LAD1 (Ladinin 1), Sus scrofa

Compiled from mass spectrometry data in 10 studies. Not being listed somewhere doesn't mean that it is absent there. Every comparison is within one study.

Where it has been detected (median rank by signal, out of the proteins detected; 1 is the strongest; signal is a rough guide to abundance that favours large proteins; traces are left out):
  duodenum | no. 200 of 3500 (1 study)
  jejunum | no. 310 of 3500 (1 study)
  pancreatic ductal organoids | no. 490 of 8300 (1 study)
  ileum | no. 340 of 3300 (1 study)
  kidney | no. 380 of 3300 (1 study)
  distal colon | no. 510 of 3200 (1 study)
  glomerulus | no. 420 of 1400 (1 study)
  stomach pylorus | no. 630 of 3000 (1 study)
  IPEC-J2 cells (Sus scrofa with Salmonella enterica) | no. 1000 of 2100 (1 study)
  proximal colon | no. 1600 of 3500 (1 study)
  pancreas | no. 2200 of 6500 (2 studies, 1500 to 2800)
  IPEC-J2 cells | no. 1300 of 2000 (1 study)
  liver | no. 2300 of 5600 (1 study)
  anterior pituitary cells | no. 3000 of 6400 (1 study)
  cecum | no. 2400 of 3500 (1 study)
  right ventricle | no. 3300 of 5000 (1 study)

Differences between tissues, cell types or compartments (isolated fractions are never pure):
  jejunum vs proximal colon — gastrointestinal mucus of adult pig — 2× higher (n=3)